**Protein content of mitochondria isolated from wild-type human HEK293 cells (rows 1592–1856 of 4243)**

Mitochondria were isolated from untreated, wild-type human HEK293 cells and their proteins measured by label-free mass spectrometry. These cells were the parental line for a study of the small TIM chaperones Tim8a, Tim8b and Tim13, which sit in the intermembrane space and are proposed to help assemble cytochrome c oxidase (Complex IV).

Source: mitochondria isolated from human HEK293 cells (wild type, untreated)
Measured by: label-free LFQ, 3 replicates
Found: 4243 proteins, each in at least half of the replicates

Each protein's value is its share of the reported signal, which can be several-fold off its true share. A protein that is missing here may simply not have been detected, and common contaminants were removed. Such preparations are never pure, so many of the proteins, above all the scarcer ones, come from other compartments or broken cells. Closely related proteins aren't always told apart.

1592. FMC1 (Protein FMC1 homolog) [58 ppm]
1593. TCOF1 (Treacle protein) [58 ppm]
1594. MAGOH/MAGOHB (Protein mago nashi homolog) [58 ppm]
1595. DIAPH1 (Protein diaphanous homolog 1) [57 ppm]
1596. COQ3 (Ubiquinone biosynthesis O-methyltransferase, mitochondrial) [57 ppm]
1597. MYL1/MYL3 (Myosin light chain 1/3, skeletal muscle isoform) [57 ppm]
1598. RAB9A (Ras-related protein Rab-9A) [57 ppm]
1599. ADGRE5 (Adhesion G protein-coupled receptor E5) [57 ppm]
1600. MPC1 (Mitochondrial pyruvate carrier 1) [57 ppm]
1601. SPCS3 (Signal peptidase complex subunit 3) [57 ppm]
1602. RAB13 (Ras-related protein Rab-13) [57 ppm]
1603. DVL2 (Segment polarity protein dishevelled homolog DVL-2) [57 ppm]
1604. NOP56 (Nucleolar protein 56) [57 ppm]
1605. PIN1 (Peptidyl-prolyl cis-trans isomerase NIMA-interacting 1) [56 ppm]
1606. SSRP1 (FACT complex subunit SSRP1) [56 ppm]
1607. BOLA2 (BolA-like protein 2) [56 ppm]
1608. TMEM132A (Transmembrane protein 132A) [56 ppm]
1609. CDC42BPA (Serine/threonine-protein kinase MRCK alpha) [56 ppm]
1610. POLG2 (DNA polymerase subunit gamma-2) [56 ppm]
1611. NCAPD2 (Condensin complex subunit 1) [56 ppm]
1612. LSG1 (Large subunit GTPase 1 homolog) [56 ppm]
1613. HS2ST1 (Heparan sulfate 2-O-sulfotransferase 1) [56 ppm]
1614. MRS2 (Magnesium transporter MRS2 homolog, mitochondrial) [56 ppm]
1615. SLC29A1 (Equilibrative nucleoside transporter 1) [56 ppm]
1616. TEFM (Transcription elongation factor, mitochondrial) [56 ppm]
1617. LTA4H (Leukotriene A-4 hydrolase) [56 ppm]
1618. ARPC3 (Actin-related protein 2/3 complex subunit 3) [56 ppm]
1619. ANXA11 (Annexin A11) [56 ppm]
1620. APRT (Adenine phosphoribosyltransferase) [56 ppm]
1621. FXR2 (RNA-binding protein FXR2) [56 ppm]
1622. LCLAT1 (Lysocardiolipin acyltransferase 1) [56 ppm]
1623. RAP1A (Ras-related protein Rap-1A) [56 ppm]
1624. TARDBP (TAR DNA-binding protein 43) [56 ppm]
1625. FUCA2 (Plasma alpha-L-fucosidase) [55 ppm]
1626. SCD (Stearoyl-CoA desaturase) [55 ppm]
1627. ATP6V1C1 (V-type proton ATPase subunit C 1) [55 ppm]
1628. CARMIL1 (F-actin-uncapping protein LRRC16A) [55 ppm]
1629. CAV1 (Caveolin-1) [55 ppm]
1630. BUB3 (Mitotic checkpoint protein BUB3) [55 ppm]
1631. EIF5B (Eukaryotic translation initiation factor 5B) [55 ppm]
1632. PIP4K2A (Phosphatidylinositol 5-phosphate 4-kinase type-2 alpha) [55 ppm]
1633. PIP4K2C (Phosphatidylinositol 5-phosphate 4-kinase type-2 gamma) [55 ppm]
1634. TMEM223 (Transmembrane protein 223) [55 ppm]
1635. POGLUT2 (Protein O-glucosyltransferase 2) [55 ppm]
1636. MTARC2 (Mitochondrial amidoxime reducing component 2) [55 ppm]
1637. MECR (Enoyl-[acyl-carrier-protein] reductase, mitochondrial) [55 ppm]
1638. SLC7A5 (Large neutral amino acids transporter small subunit 1) [54 ppm]
1639. ACBD5 (Acyl-CoA-binding domain-containing protein 5) [54 ppm]
1640. EIF3G (Eukaryotic translation initiation factor 3 subunit G) [54 ppm]
1641. SELENOO (Protein adenylyltransferase SelO, mitochondrial) [54 ppm]
1642. MDH1 (Malate dehydrogenase, cytoplasmic) [54 ppm]
1643. CNNM3 (Metal transporter CNNM3) [54 ppm]
1644. CFL2 (Cofilin-2) [54 ppm]
1645. RPUSD4 (Pseudouridylate synthase RPUSD4, mitochondrial) [54 ppm]
1646. SF3A1 (Splicing factor 3A subunit 1) [54 ppm]
1647. VRK1 (Serine/threonine-protein kinase VRK1) [54 ppm]
1648. COPB1 (Coatomer subunit beta) [54 ppm]
1649. TRIP6 (Thyroid receptor-interacting protein 6) [54 ppm]
1650. RAB34 (Ras-related protein Rab-34) [54 ppm]
1651. CSE1L (Exportin-2) [54 ppm]
1652. REEP4 (Receptor expression-enhancing protein 4) [54 ppm]
1653. TMCO1 (Calcium load-activated calcium channel) [54 ppm]
1654. RPL37A (Large ribosomal subunit protein eL43) [54 ppm]
1655. AUP1 (Lipid droplet-regulating VLDL assembly factor AUP1) [54 ppm]
1656. DUT (Deoxyuridine 5'-triphosphate nucleotidohydrolase, mitochondrial) [54 ppm]
1657. TNPO1 (Transportin-1) [54 ppm]
1658. SNU13 (NHP2-like protein 1) [54 ppm]
1659. AIFM2 (Ferroptosis suppressor protein 1) [53 ppm]
1660. SNRPD1 (Small nuclear ribonucleoprotein Sm D1) [53 ppm]
1661. BAK1 (Bcl-2 homologous antagonist/killer) [53 ppm]
1662. COX19 (Cytochrome c oxidase assembly protein COX19) [53 ppm]
1663. EIF3D (Eukaryotic translation initiation factor 3 subunit D) [53 ppm]
1664. SPTLC2 (Serine palmitoyltransferase 2) [53 ppm]
1665. HARS1 (Histidine--tRNA ligase, cytoplasmic) [53 ppm]
1666. PLCH1 (1-phosphatidylinositol 4,5-bisphosphate phosphodiesterase eta-1) [53 ppm]
1667. OXSM (3-oxoacyl-[acyl-carrier-protein] synthase, mitochondrial) [53 ppm]
1668. LNPEP (Leucyl-cystinyl aminopeptidase) [53 ppm]
1669. FNDC3A (Fibronectin type-III domain-containing protein 3A) [53 ppm]
1670. TMT1A (Thiol S-methyltransferase TMT1A) [53 ppm]
1671. ITPR2 (Inositol 1,4,5-trisphosphate-gated calcium channel ITPR2) [53 ppm]
1672. EXOC4 (Exocyst complex component 4) [52 ppm]
1673. ABI1 (Abl interactor 1) [52 ppm]
1674. ATXN2L (Ataxin-2-like protein) [52 ppm]
1675. DCAKD (Dephospho-CoA kinase domain-containing protein) [52 ppm]
1676. KIF1A (Kinesin-like protein KIF1A) [52 ppm]
1677. CTSZ (Cathepsin Z) [52 ppm]
1678. BAX (Apoptosis regulator BAX) [52 ppm]
1679. ERLIN1 (Erlin-1) [52 ppm]
1680. SDHAF2 (Succinate dehydrogenase assembly factor 2, mitochondrial) [52 ppm]
1681. PRKCI (Protein kinase C iota type) [52 ppm]
1682. NUP85 (Nuclear pore complex protein Nup85) [52 ppm]
1683. PDP1 ([Pyruvate dehydrogenase [acetyl-transferring]]-phosphatase 1, mitochondrial) [52 ppm]
1684. TTC13 (Tetratricopeptide repeat protein 13) [52 ppm]
1685. BLMH (Bleomycin hydrolase) [52 ppm]
1686. CTSL (Procathepsin L) [52 ppm]
1687. RAB23 (Ras-related protein Rab-23) [52 ppm]
1688. LRRC8A (Volume-regulated anion channel subunit LRRC8A) [52 ppm]
1689. BAZ1B (Tyrosine-protein kinase BAZ1B) [52 ppm]
1690. ACAD11 (Acyl-CoA dehydrogenase family member 11) [52 ppm]
1691. NUDT9 (ADP-ribose pyrophosphatase, mitochondrial) [52 ppm]
1692. CXADR (Coxsackievirus and adenovirus receptor) [52 ppm]
1693. SEC62 (Translocation protein SEC62) [52 ppm]
1694. SIGMAR1 (Sigma non-opioid intracellular receptor 1) [51 ppm]
1695. LUC7L2 (Putative RNA-binding protein Luc7-like 2) [51 ppm]
1696. AIMP2 (Aminoacyl tRNA synthase complex-interacting multifunctional protein 2) [51 ppm]
1697. TUBA1C (Tubulin alpha-1C chain) [51 ppm]
1698. NME3 (Nucleoside diphosphate kinase 3) [51 ppm]
1699. P3H3 (Prolyl 3-hydroxylase 3) [51 ppm]
1700. RER1 (Protein RER1) [51 ppm]
1701. MTFR1L (Mitochondrial fission regulator 1-like) [51 ppm]
1702. ROCK1 (Rho-associated protein kinase 1) [51 ppm]
1703. KLC2 (Kinesin light chain 2) [51 ppm]
1704. RNF167 (E3 ubiquitin-protein ligase RNF167) [51 ppm]
1705. ARL6IP1 (ADP-ribosylation factor-like protein 6-interacting protein 1) [51 ppm]
1706. MAPK1 (Mitogen-activated protein kinase 1) [51 ppm]
1707. SLC1A3 (Excitatory amino acid transporter 1) [51 ppm]
1708. PIGK (GPI-anchor transamidase) [51 ppm]
1709. STK11IP (Serine/threonine-protein kinase 11-interacting protein) [51 ppm]
1710. ESD (S-formylglutathione hydrolase) [51 ppm]
1711. CIT (Citron Rho-interacting kinase) [50 ppm]
1712. PDK2 ([Pyruvate dehydrogenase (acetyl-transferring)] kinase isozyme 2, mitochondrial) [50 ppm]
1713. GSTO1 (Glutathione S-transferase omega-1) [50 ppm]
1714. DHRS4 (Dehydrogenase/reductase SDR family member 4) [50 ppm]
1715. PNP (Purine nucleoside phosphorylase) [50 ppm]
1716. GLRX3 (Glutaredoxin-3) [50 ppm]
1717. AP1B1 (AP-1 complex subunit beta-1) [50 ppm]
1718. PSMA1 (Proteasome subunit alpha type-1) [50 ppm]
1719. NUP107 (Nuclear pore complex protein Nup107) [50 ppm]
1720. CETN2 (Centrin-2) [50 ppm]
1721. METTL17 (Ribosome assembly protein METTL17, mitochondrial) [50 ppm]
1722. SRGAP2 (SLIT-ROBO Rho GTPase-activating protein 2) [50 ppm]
1723. SMCHD1 (Structural maintenance of chromosomes flexible hinge domain-containing protein 1) [50 ppm]
1724. DRG1 (Developmentally-regulated GTP-binding protein 1) [50 ppm]
1725. SARNP (SAP domain-containing ribonucleoprotein) [50 ppm]
1726. SMPD4 (Sphingomyelin phosphodiesterase 4) [50 ppm]
1727. SORD (Sorbitol dehydrogenase) [50 ppm]
1728. GYS1 (Glycogen [starch] synthase, muscle) [50 ppm]
1729. NARS1 (Asparagine--tRNA ligase, cytoplasmic) [49 ppm]
1730. NOP58 (Nucleolar protein 58) [49 ppm]
1731. CCDC134 (Coiled-coil domain-containing protein 134) [49 ppm]
1732. LETMD1 (LETM1 domain-containing protein 1) [49 ppm]
1733. DYNC1LI2 (Cytoplasmic dynein 1 light intermediate chain 2) [49 ppm]
1734. STRN (Striatin) [49 ppm]
1735. RHOG (Rho-related GTP-binding protein RhoG) [49 ppm]
1736. MTX3 (Metaxin-3) [49 ppm]
1737. EPHA7 (Ephrin type-A receptor 7) [49 ppm]
1738. ENPP4 (Bis(5'-adenosyl)-triphosphatase ENPP4) [49 ppm]
1739. IQGAP3 (Ras GTPase-activating-like protein IQGAP3) [49 ppm]
1740. FARP2 (FERM, ARHGEF and pleckstrin domain-containing protein 2) [49 ppm]
1741. POMK (Protein O-mannose kinase) [49 ppm]
1742. NCR3LG1 (Natural cytotoxicity triggering receptor 3 ligand 1) [49 ppm]
1743. CPNE3 (Copine-3) [49 ppm]
1744. MRPL52 (Large ribosomal subunit protein mL52) [49 ppm]
1745. MPP2 (MAGUK p55 subfamily member 2) [49 ppm]
1746. TMX2 (Thioredoxin-related transmembrane protein 2) [49 ppm]
1747. NF2 (Merlin) [49 ppm]
1748. DCTN1 (Dynactin subunit 1) [49 ppm]
1749. FYN (Tyrosine-protein kinase Fyn) [48 ppm]
1750. RAB39A (Ras-related protein Rab-39A) [48 ppm]
1751. ARL6IP5 (PRA1 family protein 3) [48 ppm]
1752. PPP1CB (Serine/threonine-protein phosphatase PP1-beta catalytic subunit) [48 ppm]
1753. ZYX (Zyxin) [48 ppm]
1754. NAGLU (Alpha-N-acetylglucosaminidase) [48 ppm]
1755. CAB39 (Calcium-binding protein 39) [48 ppm]
1756. NDUFV3 (NADH dehydrogenase [ubiquinone] flavoprotein 3, mitochondrial) [48 ppm]
1757. ACAD10 (Acyl-CoA dehydrogenase family member 10) [48 ppm]
1758. PPP2R2A (Serine/threonine-protein phosphatase 2A 55 kDa regulatory subunit B alpha isoform) [48 ppm]
1759. EXOC1 (Exocyst complex component 1) [48 ppm]
1760. AP3D1 (AP-3 complex subunit delta-1) [48 ppm]
1761. OXNAD1 (Oxidoreductase NAD-binding domain-containing protein 1) [48 ppm]
1762. FAU (Ubiquitin-like FUBI-ribosomal protein eS30 fusion protein) [48 ppm]
1763. VPS16 (Vacuolar protein sorting-associated protein 16 homolog) [48 ppm]
1764. YWHAH (14-3-3 protein eta) [48 ppm]
1765. GDPD1 (Lysophospholipase D GDPD1) [48 ppm]
1766. SMARCC1 (SWI/SNF complex subunit SMARCC1) [48 ppm]
1767. MET (Hepatocyte growth factor receptor) [48 ppm]
1768. ACOT8 (Acyl-coenzyme A thioesterase 8) [48 ppm]
1769. ADAR (Double-stranded RNA-specific adenosine deaminase) [48 ppm]
1770. NRAS (GTPase NRas) [48 ppm]
1771. ATP6V0A2 (V-type proton ATPase 116 kDa subunit a 2) [48 ppm]
1772. MOV10 (Helicase MOV-10) [48 ppm]
1773. BTF3 (Transcription factor BTF3) [48 ppm]
1774. GHITM (Growth hormone-inducible transmembrane protein) [48 ppm]
1775. DMAC2 (Distal membrane-arm assembly complex protein 2) [48 ppm]
1776. RBM3 (RNA-binding protein 3) [47 ppm]
1777. HIP1 (Huntingtin-interacting protein 1) [47 ppm]
1778. PDCD10 (Programmed cell death protein 10) [47 ppm]
1779. CD55 (Complement decay-accelerating factor) [47 ppm]
1780. BPNT2 (Golgi-resident adenosine 3',5'-bisphosphate 3'-phosphatase) [47 ppm]
1781. FUNDC2 (FUN14 domain-containing protein 2) [47 ppm]
1782. EIF3F (Eukaryotic translation initiation factor 3 subunit F) [47 ppm]
1783. FKBP1A (Peptidyl-prolyl cis-trans isomerase FKBP1A) [47 ppm]
1784. CTNNAL1 (Alpha-catulin) [47 ppm]
1785. AMFR (E3 ubiquitin-protein ligase AMFR) [47 ppm]
1786. MAN1A1 (Mannosyl-oligosaccharide 1,2-alpha-mannosidase IA) [47 ppm]
1787. MCM7 (DNA replication licensing factor MCM7) [47 ppm]
1788. PSMC4 (26S proteasome regulatory subunit 6B) [47 ppm]
1789. QTRT1 (Queuine tRNA-ribosyltransferase catalytic subunit 1) [47 ppm]
1790. DCTN2 (Dynactin subunit 2) [47 ppm]
1791. NHERF2 (Na(+)/H(+) exchange regulatory cofactor NHE-RF2) [47 ppm]
1792. TPP2 (Tripeptidyl-peptidase 2) [46 ppm]
1793. ARHGEF2 (Rho guanine nucleotide exchange factor 2) [46 ppm]
1794. DDT/DDTL (D-dopachrome decarboxylase) [46 ppm]
1795. TMEM30A (Cell cycle control protein 50A) [46 ppm]
1796. RSU1 (Ras suppressor protein 1) [46 ppm]
1797. OLA1 (Obg-like ATPase 1) [46 ppm]
1798. CCDC127 (Coiled-coil domain-containing protein 127) [46 ppm]
1799. MCUB (Calcium uniporter regulatory subunit MCUb, mitochondrial) [46 ppm]
1800. MYO18A (Unconventional myosin-XVIIIa) [46 ppm]
1801. AIDA (Axin interactor, dorsalization-associated protein) [46 ppm]
1802. PSMA7 (Proteasome subunit alpha type-7) [46 ppm]
1803. SF3B2 (Splicing factor 3B subunit 2) [46 ppm]
1804. APLP2 (Amyloid beta precursor like protein 2) [46 ppm]
1805. GPX1 (Glutathione peroxidase 1) [46 ppm]
1806. NBAS (NBAS subunit of NRZ tethering complex) [46 ppm]
1807. MARCKSL1 (MARCKS-related protein) [45 ppm]
1808. LIG3 (DNA ligase 3) [45 ppm]
1809. RFTN1 (Raftlin) [45 ppm]
1810. RPA2 (Replication protein A 32 kDa subunit) [45 ppm]
1811. NAPG (Gamma-soluble NSF attachment protein) [45 ppm]
1812. PSMD2 (26S proteasome non-ATPase regulatory subunit 2) [45 ppm]
1813. MCM3 (DNA replication licensing factor MCM3) [45 ppm]
1814. C15orf61 (Uncharacterized protein C15orf61) [45 ppm]
1815. TYMS (Thymidylate synthase) [45 ppm]
1816. WLS (Protein wntless homolog) [45 ppm]
1817. MT-CO1 (Cytochrome c oxidase subunit 1) [45 ppm]
1818. DGLUCY (D-glutamate cyclase, mitochondrial) [45 ppm]
1819. PFAS (Phosphoribosylformylglycinamidine synthase) [45 ppm]
1820. SHPRH (E3 ubiquitin-protein ligase SHPRH) [45 ppm, detected in 2 of 3]
1821. UBE2D2 (Ubiquitin-conjugating enzyme E2 D2) [45 ppm]
1822. KIF11 (Kinesin-like protein KIF11) [45 ppm]
1823. SNX2 (Sorting nexin-2) [45 ppm]
1824. DNAJC7 (DnaJ homolog subfamily C member 7) [44 ppm]
1825. LSM14A (Protein LSM14 homolog A) [44 ppm]
1826. STAU1 (Double-stranded RNA-binding protein Staufen homolog 1) [44 ppm]
1827. NLRX1 (NLR family member X1) [44 ppm]
1828. ABCA3 (Phospholipid-transporting ATPase ABCA3) [44 ppm]
1829. ANK3 (Ankyrin-3) [44 ppm]
1830. RALY (RNA-binding protein Raly) [44 ppm]
1831. PARD6B (Partitioning defective 6 homolog beta) [44 ppm]
1832. GABARAPL2 (Gamma-aminobutyric acid receptor-associated protein-like 2) [44 ppm]
1833. EFNB1 (Ephrin-B1) [44 ppm]
1834. SYPL1 (Synaptophysin-like protein 1) [44 ppm]
1835. HSD17B8 ((3R)-3-hydroxyacyl-CoA dehydrogenase) [44 ppm]
1836. XRN2 (5'-3' exoribonuclease 2) [44 ppm]
1837. SEL1L (Protein sel-1 homolog 1) [44 ppm]
1838. FUCA1 (Tissue alpha-L-fucosidase) [44 ppm]
1839. AARS1 (Alanine--tRNA ligase, cytoplasmic) [44 ppm]
1840. HDAC2 (Histone deacetylase 2) [44 ppm]
1841. H1-10 (Histone H1.10) [43 ppm]
1842. FTH1 (Ferritin heavy chain) [43 ppm]
1843. ROMO1 (Reactive oxygen species modulator 1) [43 ppm]
1844. THOC2 (THO complex subunit 2) [43 ppm]
1845. GLOD4 (Glyoxalase domain-containing protein 4) [43 ppm]
1846. ARMCX3 (Armadillo repeat-containing X-linked protein 3) [43 ppm]
1847. PITPNB (Phosphatidylinositol transfer protein beta isoform) [43 ppm]
1848. MCTS1 (Malignant T-cell-amplified sequence 1) [43 ppm]
1849. DLG3 (Disks large homolog 3) [43 ppm]
1850. BCLAF1 (Bcl-2-associated transcription factor 1) [43 ppm]
1851. MUL1 (Mitochondrial ubiquitin ligase activator of NFKB 1) [43 ppm]
1852. YBX3 (Y-box-binding protein 3) [43 ppm]
1853. KLC1 (Kinesin light chain 1) [43 ppm]
1854. ERMP1 (Endoplasmic reticulum metallopeptidase 1) [43 ppm]
1855. PSMC2 (26S proteasome regulatory subunit 7) [43 ppm]
1856. SBDS (Ribosome maturation protein SBDS) [43 ppm]